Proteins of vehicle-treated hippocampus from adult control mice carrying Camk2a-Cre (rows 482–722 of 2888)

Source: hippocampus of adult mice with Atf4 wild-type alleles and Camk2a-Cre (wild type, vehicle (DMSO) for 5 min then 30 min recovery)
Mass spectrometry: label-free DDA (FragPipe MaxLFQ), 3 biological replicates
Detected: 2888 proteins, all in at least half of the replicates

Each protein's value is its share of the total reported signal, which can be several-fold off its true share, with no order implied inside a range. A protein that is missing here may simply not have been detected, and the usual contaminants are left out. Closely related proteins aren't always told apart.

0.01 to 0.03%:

| gene | description |
| --- | --- |
| Aak1 | AP2-associated protein kinase 1 |
| Aars1 | Alanine--tRNA ligase, cytoplasmic |
| Abi1 | Abl interactor 1 |
| Abi2 | Abl interactor 2 |
| Abr | Active breakpoint cluster region-related protein |
| Acaa2 | 3-ketoacyl-CoA thiolase, mitochondrial |
| Acadl | Long-chain specific acyl-CoA dehydrogenase, mitochondrial |
| Acadsb | Short/branched chain specific acyl-CoA dehydrogenase, mitochondrial |
| Acat2 | Acetyl-CoA acetyltransferase, cytosolic |
| Acly | ATP-citrate synthase |
| Actr3b | Actin-related protein 3B |
| Adam22 | Disintegrin and metalloproteinase domain-containing protein 22 |
| Adam23 | Disintegrin and metalloproteinase domain-containing protein 23 |
| Add3 | Gamma-adducin |
| Agk | Acylglycerol kinase, mitochondrial |
| Ahsa1 | Activator of 90 kDa heat shock protein ATPase homolog 1 |
| Ak4 | Adenylate kinase 4, mitochondrial |
| Akr1b1 | Aldo-keto reductase family 1 member B1 |
| Alcam | CD166 antigen |
| Aldh2 | Aldehyde dehydrogenase, mitochondrial |
| Aldh6a1 | Methylmalonate-semialdehyde/malonate-semialdehyde dehydrogenase [acylating], mitochondrial |
| Aldh7a1 | Alpha-aminoadipic semialdehyde dehydrogenase |
| Ampd2 | AMP deaminase 2 |
| Ank3 | Ankyrin-3 |
| Arhgap1 | Rho GTPase-activating protein 1 |
| Arhgef2 | Rho guanine nucleotide exchange factor 2 |
| Arl6ip5 | PRA1 family protein 3 |
| Atcay | Caytaxin |
| Atp1b3 | Sodium/potassium-transporting ATPase subunit beta-3 |
| Atp6ap1 | V-type proton ATPase subunit S1 |
| Atp6v0c | V-type proton ATPase 16 kDa proteolipid subunit c |
| Auh | Methylglutaconyl-CoA hydratase, mitochondrial |
| Bcat1 | Branched-chain-amino-acid aminotransferase, cytosolic |
| Blmh | Bleomycin hydrolase |
| Cacng8 | Voltage-dependent calcium channel gamma-8 subunit |
| Cadm1 | Cell adhesion molecule 1 |
| Camk2d | Calcium/calmodulin-dependent protein kinase type II subunit delta |
| Ccdc177 | Coiled-coil domain-containing protein 177 |
| Cend1 | Cell cycle exit and neuronal differentiation protein 1 |
| Clasp2 | CLIP-associating protein 2 |
| Cltb | Clathrin light chain B |
| Cndp2 | Cytosolic non-specific dipeptidase |
| Cnot1 | CCR4-NOT transcription complex subunit 1 |
| Cops2 | COP9 signalosome complex subunit 2 |
| Cox7a2 | Cytochrome c oxidase subunit 7A2, mitochondrial |
| Cpe | Carboxypeptidase E |
| Cpne4 | Copine-4 |
| Csnk2a1 | Casein kinase II subunit alpha |
| Ctsd | Cathepsin D |
| Cttn | Src substrate cortactin |
| Cyb5r3 | NADH-cytochrome b5 reductase 3 |
| Dclk1 | Serine/threonine-protein kinase DCLK1 |
| Ddost | Dolichyl-diphosphooligosaccharide--protein glycosyltransferase 48 kDa subunit |
| Ddt | D-dopachrome decarboxylase |
| Ddx5 | Probable ATP-dependent RNA helicase DDX5 |
| Diaph1 | Protein diaphanous homolog 1 |
| Diras2 | GTP-binding protein Di-Ras2 |
| Dlg2 | Disks large homolog 2 |
| Dlg4 | Disks large homolog 4 |
| Dmxl2 | DmX-like protein 2 |
| Dnaja1 | DnaJ homolog subfamily A member 1 |
| Dnaja2 | DnaJ homolog subfamily A member 2 |
| Dnajc6 | Auxilin |
| Dnm3 | Dynamin-3 |
| Echs1 | Enoyl-CoA hydratase, mitochondrial |
| Eci1 | Enoyl-CoA delta isomerase 1, mitochondrial |
| Eef1b | Elongation factor 1-beta |
| Efhd2 | EF-hand domain-containing protein D2 |
| Ehd3 | EH domain-containing protein 3 |
| Epb41l1 | Band 4.1-like protein 1 |
| Epb41l2 | Band 4.1-like protein 2 |
| Epb41l3 | Band 4.1-like protein 3 |
| Esd | S-formylglutathione hydrolase |
| Etfb | Electron transfer flavoprotein subunit beta |
| Exog | Nuclease EXOG, mitochondrial |
| Faah | Fatty-acid amide hydrolase 1 |
| Fabp3 | Fatty acid-binding protein, heart |
| Fabp5 | Fatty acid-binding protein 5 |
| Flot2 | Flotillin-2 |
| Ganab | Neutral alpha-glucosidase AB |
| Gdap1 | Ganglioside-induced differentiation-associated protein 1 |
| Gdap1l1 | Ganglioside-induced differentiation-associated protein 1-like 1 |
| Gltp | Glycolipid transfer protein |
| Gna11 | Guanine nucleotide-binding protein subunit alpha-11 |
| Gpd1 | Glycerol-3-phosphate dehydrogenase [NAD(+)], cytoplasmic |
| Gpd1l | Glycerol-3-phosphate dehydrogenase 1-like protein |
| Gpr37l1 | G-protein coupled receptor 37-like 1 |
| Grin1 | Glutamate receptor ionotropic, NMDA 1 |
| Gsn | Gelsolin |
| Gsta4 | Glutathione S-transferase A4 |
| Hadha | Trifunctional enzyme subunit alpha, mitochondrial |
| Hadhb | Trifunctional enzyme subunit beta, mitochondrial |
| Hdhd2 | Haloacid dehalogenase-like hydrolase domain-containing protein 2 |
| Hepacam | Hepatic and glial cell adhesion molecule |
| Hmgb1 | High mobility group protein B1 |
| Hnrnpa2b1 | Heterogeneous nuclear ribonucleoproteins A2/B1 |
| Hnrnpd | Heterogeneous nuclear ribonucleoprotein D0 |
| Hnrnph1 | Heterogeneous nuclear ribonucleoprotein H |
| Hnrnpu | Heterogeneous nuclear ribonucleoprotein U |
| Homer1 | Homer protein homolog 1 |
| Hprt1 | Hypoxanthine-guanine phosphoribosyltransferase |
| Hsd17b10 | 3-hydroxyacyl-CoA dehydrogenase type-2 |
| Hspa1b | Heat shock 70 kDa protein 1B |
| Hspa2 | Heat shock-related 70 kDa protein 2 |
| Hspa4l | Heat shock 70 kDa protein 4L |
| Hsph1 | Heat shock protein 105 kDa |
| Idh1 | Isocitrate dehydrogenase [NADP] cytoplasmic |
| Immt | MICOS complex subunit Mic60 |
| Kctd12 | BTB/POZ domain-containing protein KCTD12 |
| Lancl1 | Glutathione S-transferase LANCL1 |
| Lap3 | Cytosol aminopeptidase |
| Lgalsl | Galectin-related protein |
| Lsamp | Limbic system-associated membrane protein |
| Mal2 | Protein MAL2 |
| Map6 | Microtubule-associated protein 6 |
| Mapk3 | Mitogen-activated protein kinase 3 |
| Mapre2 | Microtubule-associated protein RP/EB family member 2 |
| Mapre3 | Microtubule-associated protein RP/EB family member 3 |
| Marcks | Myristoylated alanine-rich C-kinase substrate |
| Matr3 | Matrin-3 |
| Mcu | Calcium uniporter protein, mitochondrial |
| Me1 | NADP-dependent malic enzyme |
| Mgll | Monoglyceride lipase |
| Mrps27 | Small ribosomal subunit protein mS27 |
| Mtnd5 | NADH-ubiquinone oxidoreductase chain 5 |
| Myh10 | Myosin-10 |
| Myo5a | Unconventional myosin-Va |
| Napa | Alpha-soluble NSF attachment protein |
| Nars1 | Asparagine--tRNA ligase, cytoplasmic |
| Ncald | Neurocalcin-delta |
| Nceh1 | Neutral cholesterol ester hydrolase 1 |
| Nckap1 | Nck-associated protein 1 |
| Nckipsd | NCK-interacting protein with SH3 domain |
| Ndrg3 | Protein NDRG3 |
| Ndufa6 | NADH dehydrogenase [ubiquinone] 1 alpha subcomplex subunit 6 |
| Ndufa9 | NADH dehydrogenase [ubiquinone] 1 alpha subcomplex subunit 9, mitochondrial |
| Ndufb10 | NADH dehydrogenase [ubiquinone] 1 beta subcomplex subunit 10 |
| Ndufb11 | NADH dehydrogenase [ubiquinone] 1 beta subcomplex subunit 11, mitochondrial |
| Ndufb3 | NADH dehydrogenase [ubiquinone] 1 beta subcomplex subunit 3 |
| Ndufv2 | NADH dehydrogenase [ubiquinone] flavoprotein 2, mitochondrial |
| Necap1 | Adaptin ear-binding coat-associated protein 1 |
| Nif3l1 | NIF3-like protein 1 |
| Nos3 | Nitric oxide synthase 3 |
| Nptxr | Neuronal pentraxin receptor |
| Nrcam | Neuronal cell adhesion molecule |
| Nsfl1c | NSFL1 cofactor p47 |
| Nt5dc3 | 5'-nucleotidase domain-containing protein 3 |
| Pafah1b1 | Platelet-activating factor acetylhydrolase IB subunit beta |
| Pak1 | Serine/threonine-protein kinase PAK 1 |
| Pc | Pyruvate carboxylase, mitochondrial |
| Pcbp2 | Poly(rC)-binding protein 2 |
| Pcmt1 | Protein-L-isoaspartate(D-aspartate) O-methyltransferase |
| Pdhx | Pyruvate dehydrogenase protein X component, mitochondrial |
| Pdia6 | Protein disulfide-isomerase A6 |
| Pdxp | Chronophin |
| Pea15 | Astrocytic phosphoprotein PEA-15 |
| Pgm1 | Phosphoglucomutase-1 |
| Pgm2l1 | Glucose 1,6-bisphosphate synthase |
| Pgrmc1 | Membrane-associated progesterone receptor component 1 |
| Phyhipl | Phytanoyl-CoA hydroxylase-interacting protein-like |
| Por | NADPH--cytochrome P450 reductase |
| Ppa1 | Inorganic pyrophosphatase |
| Ppid | Peptidyl-prolyl cis-trans isomerase D |
| Ppp1ca | Serine/threonine-protein phosphatase PP1-alpha catalytic subunit |
| Ppp1r9b | Neurabin-2 |
| Ppp2r2a | Serine/threonine-protein phosphatase 2A 55 kDa regulatory subunit B alpha isoform |
| Ppp3cb | Serine/threonine-protein phosphatase 2B catalytic subunit beta isoform |
| Ppp5c | Serine/threonine-protein phosphatase 5 |
| Prkaca | cAMP-dependent protein kinase catalytic subunit alpha |
| Prnp | Major prion protein |
| Prps1 | Ribose-phosphate pyrophosphokinase 1 |
| Prpsap2 | Phosphoribosyl pyrophosphate synthase-associated protein 2 |
| Psat1 | Phosphoserine aminotransferase |
| Psd3 | PH and SEC7 domain-containing protein 3 |
| Psma1 | Proteasome subunit alpha type-1 |
| Psma5 | Proteasome subunit alpha type-5 |
| Psma6 | Proteasome subunit alpha type-6 |
| Psma7 | Proteasome subunit alpha type-7 |
| Psmb2 | Proteasome subunit beta type-2 |
| Psmb3 | Proteasome subunit beta type-3 |
| Psmb6 | Proteasome subunit beta type-6 |
| Psmc6 | 26S proteasome regulatory subunit 10B |
| Ptges3 | Prostaglandin E synthase 3 |
| Rab35 | Ras-related protein Rab-35 |
| Rab5b | Ras-related protein Rab-5B |
| Rabggta | Geranylgeranyl transferase type-2 subunit alpha |
| Rasal1 | RasGAP-activating-like protein 1 |
| Rgs7 | Regulator of G-protein signaling 7 |
| Rida | 2-iminobutanoate/2-iminopropanoate deaminase |
| Rims1 | Regulating synaptic membrane exocytosis protein 1 |
| Rock2 | Rho-associated protein kinase 2 |
| Rogdi | Protein rogdi homolog |
| Rph3a | Rabphilin-3A |
| Rps11 | Small ribosomal subunit protein uS17 |
| Rufy3 | Protein RUFY3 |
| S100b | Protein S100-B |
| Sars1 | Serine--tRNA ligase, cytoplasmic |
| Sccpdh | Saccharopine dehydrogenase-like oxidoreductase |
| Septin9 | Septin-9 |
| Sfpq | Splicing factor, proline- and glutamine-rich |
| Sfxn1 | Sideroflexin-1 |
| Sh3bgrl2 | SH3 domain-binding glutamic acid-rich-like protein 2 |
| Sh3bgrl3 | SH3 domain-binding glutamic acid-rich-like protein 3 |
| Sh3glb2 | Endophilin-B2 |
| Sirpa | Tyrosine-protein phosphatase non-receptor type substrate 1 |
| Skp1 | S-phase kinase-associated protein 1 |
| Slc1a4 | Neutral amino acid transporter A |
| Slc4a4 | Electrogenic sodium bicarbonate cotransporter 1 |
| Slc6a17 | Sodium-dependent neutral amino acid transporter SLC6A17 |
| Smap1 | Stromal membrane-associated protein 1 |
| Spr | Sepiapterin reductase |
| Srr | Serine racemase |
| Stmn1 | Stathmin |
| Stum | Protein stum homolog |
| Sugt1 | Protein SGT1 homolog |
| Synpr | Synaptoporin |
| Taldo1 | Transaldolase |
| Tcp1 | T-complex protein 1 subunit alpha |
| Them4 | Acyl-coenzyme A thioesterase THEM4 |
| Tln1 | Talin-1 |
| Tmod2 | Tropomodulin-2 |
| Tom1l2 | TOM1-like protein 2 |
| Tprg1l | Tumor protein p63-regulated gene 1-like protein |
| Tpt1 | Translationally-controlled tumor protein |
| Trim2 | Tripartite motif-containing protein 2 |
| Trim3 | Tripartite motif-containing protein 3 |
| Tspan2 | Tetraspanin-2 |
| Tst | Thiosulfate sulfurtransferase |
| Tubal3 | Tubulin alpha chain-like 3 |
| Ube2d3 | Ubiquitin-conjugating enzyme E2 D3 |
| Ube2l3 | Ubiquitin-conjugating enzyme E2 L3 |
| Ubxn1 | UBX domain-containing protein 1 |
| Uqcrh | Cytochrome b-c1 complex subunit 6, mitochondrial |
| Uso1 | General vesicular transport factor p115 |
| Vamp1 | Vesicle-associated membrane protein 1 |
| Vdac2 | Non-selective voltage-gated ion channel VDAC2 |
| Wasf1 | Actin-binding protein WASF1 |
| Wdr7 | WD repeat-containing protein 7 |
| Wdr81 | WD repeat-containing protein 81 |
| Wfs1 | Wolframin |
| Ykt6 | Synaptobrevin homolog YKT6 |